**Homo sapiens GSS Glutathione synthetase (entries 1 to 283 of 1134)**

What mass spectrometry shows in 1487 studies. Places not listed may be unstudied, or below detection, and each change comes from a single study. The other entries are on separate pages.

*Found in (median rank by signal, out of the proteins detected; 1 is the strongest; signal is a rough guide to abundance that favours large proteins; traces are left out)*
right atrial appendage — rank 93 of 3900 (1 study)
BT-474 cells — rank 110 of 5800 (4 studies, 44 to 420)
lens — rank 46 of 880 (2 studies, 36 to 55)
femoral artery — rank 130 of 3600 (1 study)
choroid plexus organoids — rank 200 of 6300 (1 study)
SaOS-2 cells — rank 280 of 7000 (1 study)
colon goblet cells — rank 270 of 6800 (1 study)
sweat — rank 100 of 920 (2 studies, 100 to 110)
patient-derived tumoroids — rank 320 of 6600 (1 study)
pancreatic neuroendocrine neoplasm — rank 340 of 7000 (1 study)
low-density neutrophils — rank 230 of 3200 (1 study)
LNCaP AI cells — rank 340 of 6700 (1 study)
LS1034 cells — rank 380 of 7900 (1 study)
KM12C cells — rank 360 of 6800 (1 study)
NCI-H2030 cells — rank 340 of 5600 (2 studies, 260 to 420)
rectal cancer — rank 300 of 4000 (1 study)
nasal epithelium ALI culture — rank 310 of 4300 (1 study)
skull — rank 310 of 4200 (2 studies, 180 to 450)
prostate tumor orthograft (Homo sapiens with Mus musculus) — rank 260 of 3000 (1 study)
differentiated neural progenitor cells — rank 370 of 5900 (1 study)
BT-20 cells — rank 380 of 6000 (2 studies, 200 to 560)
oocytes — rank 220 of 1900 (1 study)
nasal epithelium ALI culture (Homo sapiens with Severe acute respiratory syndrome coronavirus 2) — rank 330 of 4300 (1 study)
iPSC-derived midbrain progenitor cells — rank 410 of 6700 (1 study)
Caco-2 cells (Homo sapiens with Severe acute respiratory syndrome coronavirus 2) — rank 370 of 5100 (4 studies, 310 to 420)
osteoblasts — rank 450 of 7100 (1 study)
KM12L4a cells — rank 400 of 5600 (1 study)
KM12SM cells — rank 450 of 6700 (1 study)
melanoma — rank 470 of 7300 (3 studies, 100 to 700)
uterine fluid — rank 280 of 2400 (1 study)
pancreatic cancer cell lines — rank 330 of 3500 (1 study)
H1299 cells — rank 480 of 7300 (3 studies, 410 to 800)
urothelial tumor cells — rank 350 of 3700 (1 study)
2-cell embryo — rank 450 of 6100 (1 study)
HEL92.1.7 cells — rank 450 of 5800 (1 study)
SiHa cells (Homo sapiens with Human papillomavirus type 16) — rank 380 of 3900 (1 study)
UPMM2 cells — rank 340 of 3000 (1 study)
MD55A3 cells — rank 540 of 7700 (1 study)
endometrial organoids — rank 200 of 1100 (1 study)
prostate cancer organoids — rank 530 of 7100 (1 study)
OVSAHO cells — rank 450 of 5000 (1 study)
bone marrow stromal cells — rank 340 of 2800 (2 studies, 210 to 470)
AsPC-1 cells — rank 410 of 4000 (3 studies, 260 to 560)
DU145 cells — rank 520 of 6200 (2 studies, 390 to 640)
prefrontal cortex — rank 480 of 5100 (2 studies, 220 to 730)
OECM-1 cells — rank 550 of 6700 (1 study)
SW620 cells — rank 480 of 5000 (6 studies, 250 to 620)
LS180 cells — rank 720 of 11000 (1 study)
Calu-3 cells (Homo sapiens with Severe acute respiratory syndrome coronavirus 2) — rank 600 of 7400 (4 studies, 480 to 680)
LNCaP cells — rank 490 of 5000 (8 studies, middle half 360 to 720)
kidney tubulointerstitium — rank 580 of 6800 (1 study)
placenta barrier model — rank 580 of 7000 (1 study)
pleura — rank 520 of 5500 (1 study)
prostate — rank 350 of 2500 (3 studies, 320 to 540)
COR-L24 cells — rank 640 of 8500 (1 study)
liver spheroids — rank 540 of 5900 (1 study)
vertebra — rank 530 of 5700 (1 study)
transplanted colon organoids — rank 480 of 4700 (1 study)
iPSC-derived astrocytes (Homo sapiens with JC polyomavirus) — rank 620 of 7600 (1 study)
colorectal adenoma — rank 510 of 5200 (2 studies, 410 to 610)
tear fluid — rank 350 of 2400 (7 studies, 210 to 550)
cancer cell lines — rank 600 of 6900 (2 studies, 580 to 620)
Merkel cell carcinoma xenograft tumor (Homo sapiens with Mus musculus) — rank 750 of 11000 (1 study)
medulloblastoma tumor — rank 660 of 8300 (1 study)
ocular surface — rank 300 of 1600 (1 study)
mesangial cells — rank 610 of 6800 (1 study)
MOLT-4 cells — rank 560 of 5600 (2 studies, 280 to 830)
SK-MEL-2 cells — rank 610 of 6600 (1 study)
skin tumor — rank 610 of 6500 (1 study)
KURAMOCHI cells — rank 540 of 5100 (1 study)
SNU-C5 cells (Homo sapiens with Escherichia coli) — rank 730 of 9100 (1 study)
LP-1 cells — rank 690 of 8100 (1 study)
HUVEC-CS cells — rank 590 of 5900 (1 study)
Hs 766T cells — rank 380 of 2400 (2 studies, 370 to 380)
OKF6/TERT1 cells — rank 500 of 4100 (1 study)
A431 cells — rank 610 of 6200 (4 studies, 440 to 1800)
A-498 cells — rank 570 of 5300 (2 studies, 470 to 670)
SK-MEL-28 cells — rank 650 of 7000 (2 studies, 640 to 660)
germinal vesicle oocytes — rank 610 of 6000 (1 study)
QBI-293 cells — rank 650 of 7000 (1 study)
CHME3 cells — rank 480 of 3800 (1 study)
BT-549 cells — rank 600 of 5900 (4 studies, 440 to 1800)
urothelial cells — rank 680 of 7500 (1 study)
thrombus — rank 330 of 1800 (2 studies, 250 to 420)
kidney tubular epithelial cells — rank 760 of 9200 (1 study)
K029A cells — rank 650 of 6600 (1 study)
T47D cells — rank 520 of 4300 (8 studies, middle half 350 to 770)
nasal secretions — rank 300 of 1400 (1 study)
LM2 cells — rank 690 of 7400 (1 study)
perirhinal cortex — rank 560 of 4900 (1 study)
ME-1 cells — rank 620 of 5800 (1 study)
MAST109 cells — rank 760 of 8700 (1 study)
pelvis — rank 600 of 5400 (1 study)
epidermis — rank 410 of 2400 (2 studies, 320 to 490)
urothelial cells (Homo sapiens with BK polyomavirus) — rank 710 of 7500 (1 study)
skin-derived mast cells — rank 530 of 4100 (1 study)
intestinal epithelial cell monolayers — rank 610 of 5500 (1 study)
intestinal organoid monolayers (Homo sapiens with microbial community) — rank 660 of 6300 (1 study)
tear fluid and conjunctival cells — rank 270 of 1100 (1 study)
upper respiratory tract swabs (Homo sapiens with Severe acute respiratory syndrome coronavirus 2) — rank 290 of 1200 (1 study)
SW480 cells — rank 670 of 6500 (9 studies, middle half 580 to 800)
podocytes — rank 430 of 2700 (2 studies, 380 to 480)
A549-hACE2 cells — rank 680 of 6700 (1 study)
CD4+CCR6+ T cells — rank 590 of 5000 (1 study)
macrophages — rank 510 of 3600 (2 studies, 290 to 730)
293T cells (Homo sapiens with Severe acute respiratory syndrome coronavirus 2) — rank 740 of 7600 (1 study)
SNU-423 cells — rank 690 of 6600 (1 study)
UPMM3 cells — rank 490 of 3200 (1 study)
synovial membrane — rank 710 of 7000 (1 study)
tumor — rank 680 of 6200 (1 study)
urothelial tumoroids — rank 530 of 3800 (1 study)
A549-hACE2 cells (Homo sapiens with Severe acute respiratory syndrome coronavirus 2) — rank 700 of 6700 (1 study)
differentiated neurons — rank 490 of 3200 (1 study)
T-ALL cells — rank 740 of 7500 (1 study)
SNU-C5 cells — rank 770 of 8000 (1 study)
giant cell tumor of bone cells — rank 730 of 7000 (1 study)
MCF7 and T47D cells — rank 750 of 7400 (1 study)
Mast97 cells — rank 820 of 8700 (1 study)
red blood cells — rank 210 of 550 (7 studies, 110 to 380)
UPMD2 cells — rank 500 of 3200 (1 study)
BLM cells — rank 780 of 7700 (1 study)
TT cells — rank 800 of 8100 (1 study)
SNU-475 cells — rank 280 of 1000 (1 study)
U-87 MG cells — rank 640 of 5200 (4 studies, 490 to 4400)
Calu-3 cells — rank 770 of 7400 (2 studies, 640 to 890)
premotor cortex — rank 540 of 3700 (1 study)
luminal progenitor cells — rank 690 of 5800 (1 study)
cortical organoids — rank 630 of 4900 (4 studies, 490 to 1200)
KBM-7 cells — rank 790 of 7500 (1 study)
CA1 region of hippocampus — rank 660 of 5300 (1 study)
skin dermal-epidermal junction — rank 280 of 920 (1 study)
gingival crevicular fluid — rank 270 of 880 (1 study)
endometrium — rank 570 of 4000 (1 study)
jejunal mucosa — rank 740 of 6400 (1 study)
MDA-MB-231-LM2 cells — rank 690 of 5600 (1 study)
NCI-H1975 cells — rank 680 of 5500 (2 studies, 630 to 740)
renal proximal tubular epithelial cells — rank 800 of 7500 (1 study)
OPM-2 cells — rank 830 of 8100 (1 study)
BJ-5ta cells — rank 750 of 6400 (1 study)
retina — rank 600 of 4100 (2 studies, 550 to 650)
cultured breast cell line — rank 780 of 6900 (1 study)
OMM2.5 cells — rank 540 of 3400 (1 study)
stratum corneum — rank 560 of 3500 (1 study)
limbal epithelial stem cells — rank 600 of 4100 (1 study)
coronary artery endothelial cells — rank 650 of 4700 (3 studies, 650 to 1300)
renal proximal tubular epithelial cells (Homo sapiens with BK polyomavirus) — rank 820 of 7500 (1 study)
SW1990 cells — rank 800 of 7000 (1 study)
blood — rank 300 of 950 (3 studies, 210 to 2200)
iPSC-derived astrocytes — rank 810 of 6800 (4 studies, 160 to 2200)
medulloblastoma — rank 860 of 7700 (2 studies, 640 to 1100)
thyroid gland — rank 620 of 4000 (3 studies, 540 to 740)
skull bone marrow — rank 650 of 4300 (1 study)
pericytes — rank 790 of 6500 (1 study)
entorhinal cortex — rank 680 of 4800 (1 study)
air-liquid interface bronchial epithelial cultures (Homo sapiens with Rhinovirus C) — rank 430 of 1900 (1 study)
mammary xenograft tumor (Homo sapiens with Mus musculus) — rank 890 of 8100 (1 study)
Huh7 cells (Homo sapiens with SARS coronavirus) — rank 800 of 6500 (1 study)
vertebra bone marrow — rank 730 of 5400 (1 study)
PL-21 cells — rank 750 of 5700 (1 study)
low-grade serous ovarian cancer cells — rank 580 of 3400 (1 study)
primary hepatocytes — rank 700 of 4900 (3 studies, 540 to 860)
pelvis bone marrow — rank 740 of 5500 (1 study)
MRC-5 cells (Homo sapiens with Simian adenovirus Y25 with Severe acute respiratory syndrome coronavirus 2) — rank 780 of 5900 (1 study)
pancreatic stellate cells — rank 530 of 2800 (2 studies, 320 to 740)
breast tumor — rank 610 of 3700 (8 studies, middle half 540 to 1100)
KCNR cells — rank 940 of 8700 (1 study)
Caki-2 cells — rank 460 of 2100 (2 studies, 360 to 560)
microglia — rank 860 of 7200 (1 study)
RKO cells — rank 730 of 5200 (9 studies, middle half 550 to 1100)
IMR-90 cells — rank 880 of 7500 (1 study)
Kasumi-1 cells — rank 680 of 4500 (3 studies, 280 to 1000)
WI-38 cells — rank 510 of 2500 (1 study)
gastric cancer cell lines — rank 890 of 7500 (1 study)
bone marrow mesenchymal stem cells — rank 650 of 4000 (3 studies, 630 to 670)
cerebral thrombus — rank 240 of 530 (1 study)
medulla oblongata — rank 560 of 2900 (1 study)
OCI-AML2 cells — rank 750 of 5200 (2 studies, 360 to 1100)
HepG2 cells — rank 800 of 6000 (20 studies, middle half 520 to 1300)
stem cell-derived cardiomyocyte aggregates — rank 650 of 4000 (1 study)
C3A cells — rank 610 of 3400 (1 study)
WM239A cells — rank 880 of 7200 (1 study)
HCC827 cells — rank 700 of 4500 (2 studies, 600 to 800)
Huh7 cells (Homo sapiens with MERS coronavirus) — rank 860 of 6900 (1 study)
RMG-1 cells — rank 530 of 2500 (1 study)
liver endothelial cells — rank 960 of 8400 (1 study)
reticulocytes — rank 360 of 1200 (1 study)
AGS cells — rank 760 of 5300 (3 studies, 640 to 1400)
HPDE cells — rank 530 of 2500 (1 study)
nasal mucosa — rank 660 of 4000 (1 study)
NCI-H838 cells — rank 590 of 3100 (1 study)
cancer-associated fibroblasts — rank 870 of 6700 (2 studies, 740 to 990)
bronchoalveolar lavage fluid — rank 460 of 1900 (4 studies, 300 to 2000)
skin epidermis — rank 160 of 240 (1 study)
osteosarcoma cells — rank 900 of 7100 (1 study)
Caco-2 cells — rank 720 of 4500 (7 studies, 340 to 1900)
cholangiocytes — rank 920 of 7500 (1 study)
bile — rank 480 of 2000 (2 studies)
myoblasts (Homo sapiens with Zika virus) — rank 610 of 3300 (1 study)
HepAD38 cells — rank 710 of 4400 (1 study)
K562 cells — rank 840 of 6100 (21 studies, middle half 590 to 1300)
ascending colon — rank 510 of 2300 (1 study)
dental pulp stem cells — rank 710 of 4400 (1 study)
platelets — rank 600 of 3100 (7 studies, 310 to 860)
GSC456 glioblastoma stem cells — rank 910 of 7000 (1 study)
leukemic stem/progenitor cells — rank 960 of 7800 (1 study)
gingival crevicular fluid (Homo sapiens with microbial community) — rank 540 of 2500 (1 study)
pancreatic islets — rank 740 of 4700 (3 studies, 470 to 1000)
MNT-1 cells — rank 830 of 5800 (2 studies, 710 to 940)
A549 cells — rank 860 of 6200 (29 studies, middle half 730 to 1000)
HBEC3-KT cells — rank 740 of 4600 (1 study)
CHP-212 cells — rank 480 of 1900 (1 study)
kidney tubules — rank 770 of 5000 (1 study)
neuroepithelial stem cells — rank 620 of 3200 (1 study)
VCaP cells — rank 870 of 6300 (2 studies, 840 to 900)
cerebral cortex — rank 810 of 5500 (5 studies, 440 to 1400)
jejunal enterocytes — rank 860 of 6200 (1 study)
H1792 cells — rank 590 of 2900 (1 study)
NCI-H1650 cells — rank 640 of 3300 (1 study)
adipose tissue mast cells — rank 600 of 3000 (1 study)
tubulointerstitium — rank 400 of 1300 (1 study)
pericytes (Homo sapiens with Severe acute respiratory syndrome coronavirus 2) — rank 900 of 6500 (1 study)
NALM-6 cells — rank 1000 of 8100 (1 study)
hippocampus — rank 720 of 4100 (4 studies, 520 to 820)
Huh7 cells — rank 950 of 7200 (11 studies, middle half 730 to 1200)
saliva — rank 310 of 770 (9 studies, middle half 250 to 340)
AML blasts — rank 850 of 5800 (2 studies, 690 to 1000)
pericytes (Homo sapiens with Human immunodeficiency virus 1 with Severe acute respiratory syndrome coronavirus 2) — rank 900 of 6500 (1 study)
mobilized peripheral blood CD34+ cells — rank 1000 of 8300 (1 study)
OCI-Ly1 cells — rank 1000 of 7900 (1 study)
A673 cells — rank 870 of 5900 (2 studies, 580 to 1200)
MIA PaCa-2 cells — rank 810 of 5200 (12 studies, middle half 680 to 1200)
N/TERT keratinocytes — rank 770 of 4700 (1 study)
kidney endothelial cells — rank 1000 of 8500 (1 study)
22Rv1 cells — rank 800 of 5100 (9 studies, middle half 640 to 1100)
lung endothelial cells — rank 1000 of 8500 (1 study)
peripheral blood mononuclear cells — rank 870 of 5900 (5 studies, 500 to 1100)
JHOC-5 cells — rank 940 of 6900 (2 studies, 780 to 1100)
honeycomb cyst airway — rank 670 of 3500 (1 study)
dermal interstitial fluid — rank 410 of 1300 (1 study)
retinal pigment epithelium — rank 960 of 7100 (1 study)
DLD-1 cells — rank 740 of 4200 (8 studies, middle half 500 to 1100)
mammary epithelial and breast cancer cell lines — rank 740 of 4300 (1 study)
HaCaT cells (Homo sapiens with Human alphaherpesvirus 1) — rank 860 of 5800 (1 study)
A549 cells (Homo sapiens with Simian adenovirus Y25 with Severe acute respiratory syndrome coronavirus 2) — rank 910 of 6400 (1 study)
Ewing sarcoma cells — rank 970 of 7300 (1 study)
Huh7 cells (Homo sapiens with Severe acute respiratory syndrome coronavirus 2) — rank 880 of 5900 (2 studies, 830 to 930)
blood outgrowth endothelial cells — rank 1000 of 8300 (1 study)
OE19 cells — rank 650 of 3200 (1 study)
Hep3B2.1-7 cells — rank 930 of 6600 (1 study)
OVCAR-8 cells — rank 890 of 6000 (3 studies, 780 to 960)
Hs68 cells — rank 390 of 1200 (1 study)
colon — rank 760 of 4300 (9 studies, middle half 480 to 990)
MDA-MB-231 cells — rank 740 of 4100 (38 studies, middle half 540 to 990)
iPSC-derived dopaminergic neurons — rank 1100 of 8800 (1 study)
substantia nigra — rank 660 of 3200 (4 studies, 440 to 850)
enteroids — rank 920 of 6300 (1 study)
OE33 cells — rank 860 of 5500 (1 study)
DKFZ-BT66 cells — rank 880 of 5700 (1 study)
glomeruli — rank 470 of 1600 (3 studies, 400 to 920)
SCaBER cells — rank 860 of 5400 (1 study)
iPSC-derived cortical neurons — rank 860 of 5500 (2 studies, 710 to 1000)
EGI-1 cells — rank 890 of 5800 (1 study)
skin organoid epidermis — rank 980 of 7100 (1 study)
dentate gyrus — rank 820 of 4900 (1 study)
LX-2 cells — rank 1000 of 7300 (2 studies, 620 to 1400)
HCC1937 cells — rank 750 of 4100 (1 study)
jejunal enteroids — rank 970 of 6700 (1 study)
kidney cortex — rank 660 of 3100 (3 studies, 180 to 780)
blastocyst — rank 900 of 5800 (1 study)
SK-BR-3 cells — rank 890 of 5600 (3 studies, 820 to 1800)
patient-derived glioblastoma cells — rank 760 of 4100 (1 study)
white matter — rank 600 of 2600 (5 studies, 510 to 1100)
embryoid bodies — rank 1000 of 7200 (1 study)
testis — rank 900 of 5700 (1 study)
LPS141 cells — rank 970 of 6600 (1 study)
ovarian carcinoma — rank 790 of 4400 (1 study)
cardiac endothelial cells — rank 1100 of 8400 (1 study)
colorectal tumor — rank 760 of 4000 (5 studies, 570 to 1200)
Ishikawa cells — rank 880 of 5400 (2 studies, 480 to 1300)
kidney — rank 630 of 2700 (10 studies, middle half 560 to 680)
pancreatic duct-like organoids — rank 870 of 5200 (2 studies, 300 to 1400)
A375 cells — rank 920 of 5800 (15 studies, middle half 640 to 1100)
NCI-H1568 cells — rank 1000 of 7200 (1 study)